MOJ9.20 – Eukaryotic aspartyl protease family protein in Arabidopsis thaliana [F4K5B9]

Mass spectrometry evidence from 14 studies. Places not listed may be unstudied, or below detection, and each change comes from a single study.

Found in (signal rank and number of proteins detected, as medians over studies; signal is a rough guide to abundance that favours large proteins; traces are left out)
seed | #72 of 4600 (2 studies, 30 to 110)
leaf | #630 of 1800 (4 studies, 290 to 780)
mature pollen | #1200 of 3700 (1 study)

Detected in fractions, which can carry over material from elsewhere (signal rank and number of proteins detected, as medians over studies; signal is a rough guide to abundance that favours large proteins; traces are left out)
inflorescence, nuclei-enriched extract | #9 of 3200 (1 study)
leaf, plasmodesmata | #6 of 150 (1 study)
seed, polysomes | #77 of 5300 (1 study)
seed, monosomes | #100 of 6300 (1 study)
leaf nuclei, nuclear extract | #150 of 1600 (1 study)

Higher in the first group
Cvi-0 vs Col-0, imbibed seeds, monosomal fraction — seeds of Arabidopsis thaliana accession Cvi-0 vs seeds of Arabidopsis thaliana accession Col-0 — 2.4× (n=3)
rof1 rof2 double mutant vs wild type, both at 22 °C — rof1 rof2 double mutant Arabidopsis thaliana seedlings vs wild-type Arabidopsis thaliana seedlings — 2× (n=3)
rof1 rof2 double mutant vs wild type, both after heat acclimation at 37 °C — rof1 rof2 double mutant Arabidopsis thaliana seedlings vs wild-type Arabidopsis thaliana seedlings — 1.8× (n=3)

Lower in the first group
48 h vs 26 h after imbibition — seeds of Arabidopsis thaliana Col-0 — 2.5× (n=3)
var1-1 mutant vs wild type, under cold stress at 12 °C — whole Arabidopsis thaliana plants — 13× (n=3)

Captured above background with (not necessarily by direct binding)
FUL-GFP pull-down vs control anti-GFP IP without FUL-GFP — anti-GFP immunoprecipitates from nuclei of inflorescence meristems of Arabidopsis thaliana 35S:AP1-GR ap1 cal plants — quantified only in IM FUL-GFP IP (n=2)